# SEC6 (Exocyst complex component SEC6) in Saccharomyces cerevisiae

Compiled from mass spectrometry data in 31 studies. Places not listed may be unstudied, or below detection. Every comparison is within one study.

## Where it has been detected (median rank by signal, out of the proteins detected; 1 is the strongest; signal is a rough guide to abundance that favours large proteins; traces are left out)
  cultured cells — no. 1900 of 3800 (29 studies, middle half 1300 to 2200)

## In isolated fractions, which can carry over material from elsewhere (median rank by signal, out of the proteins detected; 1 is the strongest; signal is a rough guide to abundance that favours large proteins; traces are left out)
  cultured cells, crude membranes — no. 420 of 3500 (1 study)
  cultured cells, chromatin — no. 710 of 4600 (1 study)
  cultured cells, carbonate-washed membranes — no. 620 of 2900 (1 study)

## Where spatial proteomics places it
  plasma membrane (UniProt gives cytoplasm) — yeast cells

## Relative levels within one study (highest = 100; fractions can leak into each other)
  fractions of cultured cells: ER membranes, Rtn1 immunoisolation 100, crude membranes 80, carbonate-washed membranes 62, whole 40

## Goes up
  whole-cell homogenate of Saccharomyces cerevisiae (strain SSY122) cells grown in SCD medium | 8 mM DTT (2 h) vs untreated | 2.8× (n=3)
  whole-cell homogenate of Saccharomyces cerevisiae (strain SSY122) cells grown in SCD medium | 2 ug/ml tunicamycin (3 h) vs untreated | 2.4× (n=3)

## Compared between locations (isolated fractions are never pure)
  high-speed sedimentation fractions of cross-linked lysate of Saccharomyces cerevisiae cells expressing Myc-tagged Tpk3 | pellet vs supernatant fraction, unstressed | 2.1× higher (n=3)
  Saccharomyces cerevisiae cells expressing Elo3 bait grown in SCD complete medium | Elo3-isolated ER membranes vs whole cell lysate | 2.4× higher (n=3)
  Saccharomyces cerevisiae cells expressing Rtn1 bait grown in SCD complete medium | Rtn1-isolated ER membranes vs whole cell lysate | 2.7× higher (n=3)